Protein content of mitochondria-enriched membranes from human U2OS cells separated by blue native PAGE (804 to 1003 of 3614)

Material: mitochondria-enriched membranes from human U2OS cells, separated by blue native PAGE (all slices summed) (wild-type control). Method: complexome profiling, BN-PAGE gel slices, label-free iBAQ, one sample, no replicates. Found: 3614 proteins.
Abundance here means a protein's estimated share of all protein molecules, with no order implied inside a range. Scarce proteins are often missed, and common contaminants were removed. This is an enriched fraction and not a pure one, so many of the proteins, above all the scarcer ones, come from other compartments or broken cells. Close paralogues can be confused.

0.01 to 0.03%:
AASS, Alpha-aminoadipic semialdehyde synthase, mitochondrial — annotated in: mitochondrion
ABCE1, ATP-binding cassette sub-family E member 1 — annotated in: cytoplasm and mitochondrion
ABHD11, sn-1-specific diacylglycerol lipase ABHD11 — annotated in: mitochondrion
ACOX1, Peroxisomal acyl-coenzyme A oxidase 1 — annotated in: peroxisome
AFG3L2, Mitochondrial inner membrane m-AAA protease component AFG3L2 — annotated in: mitochondrion
AGTRAP, Type-1 angiotensin II receptor-associated protein — annotated in: endoplasmic reticulum and Golgi
AHSA1, Activator of 90 kDa heat shock protein ATPase homolog 1 — annotated in: cytoplasm and cytosol
ALDH4A1, Delta-1-pyrroline-5-carboxylate dehydrogenase, mitochondrial — annotated in: mitochondrion
ALG1, Chitobiosyldiphosphodolichol beta-mannosyltransferase — annotated in: endoplasmic reticulum
ANP32A, Acidic leucine-rich nuclear phosphoprotein 32 family member A — annotated in: nucleus and cytoplasm
AP2B1, AP-2 complex subunit beta — annotated in: cell membrane and membrane
AP2S1, AP-2 complex subunit sigma — annotated in: cell membrane and membrane
ARHGEF17, Rho guanine nucleotide exchange factor 17
ARL8A, ADP-ribosylation factor-like protein 8A — annotated in: late endosome membrane and lysosome
ASAH1, Acid ceramidase — annotated in: lysosome and secreted
ATP2B1, Plasma membrane calcium-transporting ATPase 1 — annotated in: cell membrane and basolateral cell membrane
ATP6AP1, V-type proton ATPase subunit S1 — annotated in: endoplasmic reticulum and cytoplasmic vesicle
ATP6V1B2, V-type proton ATPase subunit B, brain isoform — annotated in: apical cell membrane and melanosome
ATP6V1E1, V-type proton ATPase subunit E 1 — annotated in: apical cell membrane and cytoplasmic vesicle
CALD1, Caldesmon — annotated in: cytoplasm and cytoskeleton
CAPNS1, Calpain small subunit 1 — annotated in: cytoplasm and cell membrane
CAPZB, F-actin-capping protein subunit beta — annotated in: cytoplasm and cytoskeleton
CD58, Lymphocyte function-associated antigen 3 — annotated in: cell membrane
CD70, CD70 antigen — annotated in: cell membrane
CKAP4, Cytoskeleton-associated protein 4 — annotated in: endoplasmic reticulum and cell membrane
CLU, Clusterin — annotated in: secreted and cytoplasm
COA6, Cytochrome c oxidase assembly factor 6 homolog — annotated in: mitochondrion
COA7, Cytochrome c oxidase assembly factor 7 — annotated in: mitochondrion
COQ8B, Atypical kinase COQ8B, mitochondrial — annotated in: mitochondrion and cytoplasm
CREG1, Protein CREG1 — annotated in: secreted
CSDE1, Cold shock domain-containing protein E1 — annotated in: cytoplasm and stress granule
CYB5R1, NADH-cytochrome b5 reductase 1 — annotated in: membrane
DAG1, Dystroglycan 1 — annotated in: secreted and extracellular space
DAGLB, Diacylglycerol lipase-beta — annotated in: cell membrane
DHCR7, 7-dehydrocholesterol reductase — annotated in: endoplasmic reticulum
DMAC2L, ATP synthase subunit s, mitochondrial — annotated in: mitochondrion
DNAJA1, DnaJ homolog subfamily A member 1 — annotated in: membrane and cytoplasm
DNAJC11, DnaJ homolog subfamily C member 11 — annotated in: mitochondrion
DNAJC8, DnaJ homolog subfamily C member 8 — annotated in: nucleus
DPP7, Dipeptidyl peptidase 2 — annotated in: lysosome and cytoplasmic vesicle
DPYSL3, Dihydropyrimidinase-related protein 3 — annotated in: cytoplasm and cell projection
DUT, Deoxyuridine 5'-triphosphate nucleotidohydrolase, mitochondrial — annotated in: nucleus and mitochondrion
DYNLT1, Dynein light chain Tctex-type 1 — annotated in: Golgi and cytoplasm
ECH1, Delta(3,5)-Delta(2,4)-dienoyl-CoA isomerase, mitochondrial — annotated in: mitochondrion and peroxisome
ECSIT, Evolutionarily conserved signaling intermediate in Toll pathway, mitochondrial — annotated in: cytoplasm and nucleus
EHD4, EH domain-containing protein 4 — annotated in: early endosome membrane and recycling endosome membrane
EIF4H, Eukaryotic translation initiation factor 4H — annotated in: cytoplasm and perinuclear region
EPB41L2, Band 4.1-like protein 2 — annotated in: cytoplasm and cytoskeleton
EPHA2, Ephrin type-A receptor 2 — annotated in: cell membrane and cell projection
ERAL1, GTPase Era, mitochondrial — annotated in: mitochondrion
ERGIC2, Endoplasmic reticulum-Golgi intermediate compartment protein 2 — annotated in: endoplasmic reticulum and Golgi
ERH, Enhancer of rudimentary homolog — annotated in: nucleus
FADS2, Acyl-CoA 6-desaturase — annotated in: endoplasmic reticulum
FASTKD2, FAST kinase domain-containing protein 2, mitochondrial — annotated in: mitochondrion
FDPS, Farnesyl pyrophosphate synthase — annotated in: cytoplasm
FKBP8, Peptidyl-prolyl cis-trans isomerase FKBP8 — annotated in: mitochondrion
FLNB, Filamin-B — annotated in: cytoplasm and cell cortex
FLOT1, Flotillin-1 — annotated in: cell membrane and endosome
G6PD, Glucose-6-phosphate 1-dehydrogenase — annotated in: cytoplasm and cytosol
GALNT2, Polypeptide N-acetylgalactosaminyltransferase 2 — annotated in: Golgi and secreted
GCDH, Glutaryl-CoA dehydrogenase, mitochondrial — annotated in: mitochondrion
GDAP1, Ganglioside-induced differentiation-associated protein 1 — annotated in: mitochondrion and cytoplasm
GLRX5, Glutaredoxin-related protein 5, mitochondrial — annotated in: mitochondrion
GPI, Glucose-6-phosphate isomerase — annotated in: cytoplasm and secreted
GPNMB, Transmembrane glycoprotein NMB — annotated in: cell membrane and melanosome membrane
GRPEL2, GrpE protein homolog 2, mitochondrial — annotated in: mitochondrion
GUSB, Beta-glucuronidase — annotated in: lysosome
HDHD5, Haloacid dehalogenase-like hydrolase domain-containing 5
HIGD2A, HIG1 domain family member 2A, mitochondrial — annotated in: mitochondrion
HNRNPA0, Heterogeneous nuclear ribonucleoprotein A0 — annotated in: nucleus
HNRNPF, Heterogeneous nuclear ribonucleoprotein F — annotated in: nucleus and nucleoplasm
HSDL2, Hydroxysteroid dehydrogenase-like protein 2 — annotated in: peroxisome and mitochondrion
HTATIP2, Protein HTATIP2 — annotated in: cytoplasm
ILF2, Interleukin enhancer-binding factor 2 — annotated in: nucleus and nucleolus
ITGAV, Integrin alpha-V — annotated in: cell membrane and cell junction
JUP, Junction plakoglobin — annotated in: cell junction and adherens junction
KIF5B, Kinesin-1 heavy chain — annotated in: cytoplasm and cytoskeleton
LETM1, Mitochondrial proton/calcium exchanger protein — annotated in: mitochondrion
LPCAT1, Lysophosphatidylcholine acyltransferase 1 — annotated in: endoplasmic reticulum and Golgi
LSS, Lanosterol synthase — annotated in: endoplasmic reticulum
MAIP1, m-AAA protease-interacting protein 1, mitochondrial — annotated in: mitochondrion
MAN2B1, Lysosomal alpha-mannosidase — annotated in: lysosome
MAOA, Amine oxidase [flavin-containing] A — annotated in: mitochondrion
MAP1LC3B/MAP1LC3B2/MAP1LC3A, Microtubule-associated protein 1 light chain 3 beta — annotated in: cytoplasmic vesicle and autophagosome membrane
MCCC1, Methylcrotonoyl-CoA carboxylase subunit alpha, mitochondrial — annotated in: mitochondrion
MCRIP1, Mapk-regulated corepressor-interacting protein 1 — annotated in: nucleus and cytoplasm
MFN2, Mitofusin-2 — annotated in: mitochondrion
MGME1, Mitochondrial genome maintenance exonuclease 1 — annotated in: mitochondrion
MGST1, Microsomal glutathione S-transferase 1 — annotated in: endoplasmic reticulum and mitochondrion
MIF, Macrophage migration inhibitory factor — annotated in: secreted and cytoplasm
MLEC, Malectin — annotated in: endoplasmic reticulum
MRPL2, Large ribosomal subunit protein uL2m — annotated in: mitochondrion
MRPL22, Large ribosomal subunit protein uL22m — annotated in: mitochondrion
MRPL24, Large ribosomal subunit protein uL24m — annotated in: mitochondrion
MRPL3, Large ribosomal subunit protein uL3m — annotated in: mitochondrion
MRPL30, Large ribosomal subunit protein uL30m — annotated in: mitochondrion
MRPL45, Large ribosomal subunit protein mL45 — annotated in: mitochondrion
MRPL53, Large ribosomal subunit protein mL53 — annotated in: mitochondrion
MRPL55, Large ribosomal subunit protein mL55 — annotated in: mitochondrion
MRPS11, Small ribosomal subunit protein uS11m — annotated in: mitochondrion
MRPS2, Small ribosomal subunit protein uS2m — annotated in: mitochondrion
MRPS24, Small ribosomal subunit protein uS3m — annotated in: mitochondrion
MRPS30, Large ribosomal subunit protein mL65 — annotated in: mitochondrion
MRPS5, Small ribosomal subunit protein uS5m — annotated in: mitochondrion
MT-ND4, NADH-ubiquinone oxidoreductase chain 4 — annotated in: mitochondrion
MT-ND5, NADH-ubiquinone oxidoreductase chain 5 — annotated in: mitochondrion
MYH14, Myosin-14
NADK2, NAD kinase 2, mitochondrial — annotated in: mitochondrion
NAP1L4, Nucleosome assembly protein 1-like 4 — annotated in: nucleus and cytoplasm
NARS2, Asparaginyl-tRNA synthetase — annotated in: mitochondrion
NDUFAF7, Protein arginine methyltransferase NDUFAF7, mitochondrial — annotated in: mitochondrion
NDUFS6, NADH dehydrogenase [ubiquinone] iron-sulfur protein 6, mitochondrial — annotated in: mitochondrion
NECTIN2, Nectin-2 — annotated in: cell membrane
NEGR1, Neuronal growth regulator 1 — annotated in: cell membrane
NHERF1, Na(+)/H(+) exchange regulatory cofactor NHE-RF1 — annotated in: cytoplasm and apical cell membrane
NLN, Neurolysin, mitochondrial — annotated in: mitochondrion and cytoplasm
NME3, Nucleoside diphosphate kinase 3 — annotated in: mitochondrion and cytoplasm
NPC1, NPC intracellular cholesterol transporter 1 — annotated in: late endosome membrane and lysosome
NPTN, Neuroplastin — annotated in: cell membrane and postsynaptic density
NT5DC2, 5'-nucleotidase domain-containing protein 2 — annotated in: cytoplasm
NUCB2, Nucleobindin-2 — annotated in: Golgi and membrane
NUDT21, Cleavage and polyadenylation specificity factor subunit 5 — annotated in: nucleus and cytoplasm
OLA1, Obg-like ATPase 1 — annotated in: cytoplasm and nucleus
OXSM, 3-oxoacyl-[acyl-carrier-protein] synthase, mitochondrial — annotated in: mitochondrion
P3H1, Prolyl 3-hydroxylase 1 — annotated in: endoplasmic reticulum and secreted
PALS2, Protein PALS2 — annotated in: membrane
PCCB, Propionyl-CoA carboxylase beta chain, mitochondrial — annotated in: mitochondrion
PDCD6IP, Programmed cell death 6-interacting protein — annotated in: cytoplasm and cytosol
PEBP1, Phosphatidylethanolamine-binding protein 1 — annotated in: cytoplasm
PFDN2, Prefoldin subunit 2 — annotated in: nucleus and cytoplasm
PHGDH, D-3-phosphoglycerate dehydrogenase
PI4K2A, Phosphatidylinositol 4-kinase type 2-alpha — annotated in: Golgi and membrane raft
PICALM, Phosphatidylinositol-binding clathrin assembly protein — annotated in: cell membrane and membrane
PIGS, GPI-anchor transamidase component PIGS — annotated in: endoplasmic reticulum
PIGU, GPI-anchor transamidase component PIGU — annotated in: endoplasmic reticulum
PITRM1, Presequence protease, mitochondrial — annotated in: mitochondrion
PLCD3, 1-phosphatidylinositol 4,5-bisphosphate phosphodiesterase delta-3 — annotated in: membrane and cytoplasm
PLEC, Plectin — annotated in: cytoplasm and cytoskeleton
PLEK2, Pleckstrin-2 — annotated in: cell projection and lamellipodium membrane
PLIN3, Perilipin-3 — annotated in: lipid droplet and endosome membrane
PLOD1, Procollagen-lysine,2-oxoglutarate 5-dioxygenase 1 — annotated in: rough endoplasmic reticulum membrane
PLXNB2, Plexin-B2 — annotated in: cell membrane
PON2, Serum paraoxonase/arylesterase 2 — annotated in: membrane
PPA1, Inorganic pyrophosphatase — annotated in: cytoplasm
PPFIA1, Liprin-alpha-1 — annotated in: cytoplasm and cell cortex
PRCP, Lysosomal Pro-X carboxypeptidase — annotated in: lysosome
PSMA6, Proteasome subunit alpha type-6 — annotated in: cytoplasm and nucleus
PSMB1, Proteasome subunit beta type-1 — annotated in: cytoplasm and nucleus
PSMB2, Proteasome subunit beta type-2 — annotated in: cytoplasm and nucleus
PSME1, Proteasome activator complex subunit 1
RAB13, Ras-related protein Rab-13 — annotated in: cell membrane and cytoplasmic vesicle membrane
RAB18, Ras-related protein Rab-18 — annotated in: endoplasmic reticulum and Golgi
RAB31, Ras-related protein Rab-31 — annotated in: Golgi and early endosome
RANBP1, Ran-specific GTPase-activating protein
RBMX/RBMXL1/RBMXL2, RNA-binding motif protein, X chromosome — annotated in: nucleus
REXO2, Oligoribonuclease, mitochondrial — annotated in: mitochondrion and cytoplasm
RPL23A, Large ribosomal subunit protein uL23 — annotated in: cytoplasm and nucleus
RPL38, Large ribosomal subunit protein eL38 — annotated in: cytoplasm
RPS11, Small ribosomal subunit protein uS17 — annotated in: cytoplasm and nucleus
RTCB, RNA-splicing ligase RtcB homolog — annotated in: nucleus and cytoplasm
S100A13, Protein S100-A13 — annotated in: cytoplasm and secreted
S100A9, Protein S100-A9 — annotated in: secreted and cytoplasm
SAR1A, Small COPII coat GTPase SAR1A — annotated in: endoplasmic reticulum and Golgi
SARS2, Serine--tRNA ligase, mitochondrial — annotated in: mitochondrion
SCAMP2, Secretory carrier-associated membrane protein 2 — annotated in: Golgi and recycling endosome membrane
SCAMP4, Secretory carrier-associated membrane protein 4 — annotated in: membrane
SCCPDH, Saccharopine dehydrogenase-like oxidoreductase
SCFD1, Sec1 family domain-containing protein 1 — annotated in: cytoplasm and endoplasmic reticulum
SDK2, Protein sidekick-2 — annotated in: cell membrane and synapse
SEPTIN7, Septin-7 — annotated in: cytoplasm and chromosome
SIGMAR1, Sigma non-opioid intracellular receptor 1 — annotated in: nucleus and cytoplasmic vesicle
SLC25A40, Mitochondrial glutathione transporter SLC25A40 — annotated in: mitochondrion
SLC5A6, Sodium-dependent multivitamin transporter — annotated in: cell membrane and apical cell membrane
SNTB2, Beta-2-syntrophin — annotated in: membrane and cytoplasmic vesicle
SORD, Sorbitol dehydrogenase — annotated in: mitochondrion and cell projection
SPCS2, Signal peptidase complex subunit 2 — annotated in: endoplasmic reticulum
STX4, Syntaxin-4 — annotated in: cell membrane and cell projection
STXBP3, Syntaxin-binding protein 3 — annotated in: cytoplasm and cytosol
SVIP, Small VCP/p97-interacting protein — annotated in: membrane and smooth endoplasmic reticulum membrane
TACO1, Translational activator of cytochrome c oxidase 1 — annotated in: mitochondrion
TIMM17B, Mitochondrial import inner membrane translocase subunit Tim17-B — annotated in: mitochondrion
TIMM22, Mitochondrial import inner membrane translocase subunit Tim22 — annotated in: mitochondrion
TIMM8A, Mitochondrial import inner membrane translocase subunit Tim8 A — annotated in: mitochondrion
TMEM11, Transmembrane protein 11, mitochondrial — annotated in: mitochondrion
TMEM97, Sigma intracellular receptor 2 — annotated in: rough endoplasmic reticulum membrane and nucleus
TMX2, Thioredoxin-related transmembrane protein 2 — annotated in: endoplasmic reticulum and mitochondrion
TOMM6, Mitochondrial import receptor subunit TOM6 homolog — annotated in: mitochondrion
TOMM7, Mitochondrial import receptor subunit TOM7 homolog — annotated in: mitochondrion
TPD52L2, Tumor protein D54
TRIM23, E3 ubiquitin-protein ligase TRIM23 — annotated in: cytoplasm and endomembrane system
TRIM28, Transcription intermediary factor 1-beta — annotated in: nucleus
TTYH3, Protein tweety homolog 3 — annotated in: cell membrane
TWF2, Twinfilin-2 — annotated in: cytoplasm and cytoskeleton
UPP1, Uridine phosphorylase 1
UQCC2, Ubiquinol-cytochrome c reductase complex assembly factor 2 — annotated in: mitochondrion
UTRN, Utrophin — annotated in: postsynaptic cell membrane and cytoplasm
VKORC1L1, Vitamin K epoxide reductase complex subunit 1-like protein 1 — annotated in: endoplasmic reticulum
VPS26A, Vacuolar protein sorting-associated protein 26A — annotated in: cytoplasm and endosome membrane
YIF1A, Protein YIF1A — annotated in: endoplasmic reticulum and Golgi
YME1L1, ATP-dependent zinc metalloprotease YME1L1 — annotated in: mitochondrion